== Sus scrofa CADM2 (Cell adhesion molecule 2) ==

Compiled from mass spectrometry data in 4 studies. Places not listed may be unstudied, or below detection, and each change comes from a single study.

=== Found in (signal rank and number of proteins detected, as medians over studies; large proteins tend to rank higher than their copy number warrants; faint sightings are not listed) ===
- caudate nucleus [rank 280 of 5100 (1 study)]
- cerebral cortex [rank 440 of 4600 (1 study)]
- cerebrospinal fluid [rank 360 of 740 (1 study)]
- pancreatic ductal organoids [rank 1500 of 8300 (1 study)]
- pituitary gland [rank 1900 of 6400 (1 study)]
- lung [rank 3400 of 6100 (1 study)]